Q5U071, High mobility group protein B2, Homo sapiens

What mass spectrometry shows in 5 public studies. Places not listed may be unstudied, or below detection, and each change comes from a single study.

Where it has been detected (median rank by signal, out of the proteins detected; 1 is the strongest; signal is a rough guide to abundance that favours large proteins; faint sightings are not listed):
  T2 cells — rank 560 of 4700 (1 study)

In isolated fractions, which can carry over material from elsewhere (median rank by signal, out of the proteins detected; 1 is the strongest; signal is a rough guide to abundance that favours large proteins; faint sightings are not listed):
  UL3 cells, acid-soluble proteins — rank 6 of 340 (1 study)

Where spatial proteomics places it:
  nucleus — HEK293 cells

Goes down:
  25 µM mitragynine (24 h) vs DMSO vehicle — human HT-29 colorectal adenocarcinoma cells — 1.9x (n=5)
  50 µM mitragynine (24 h) vs DMSO vehicle — human HT-29 colorectal adenocarcinoma cells — 1.8x (n=5)

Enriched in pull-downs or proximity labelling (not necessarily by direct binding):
  TurboID-HMGB2 pull-down vs nuclear-localized TurboID control — streptavidin pull-downs of biotinylated proteins from human A375 melanoma cells expressing TurboID-HMGB2 vs streptavidin pull-downs of biotinylated proteins from human A375 melanoma cells expressing nuclear-localized TurboID — 19x (n=3)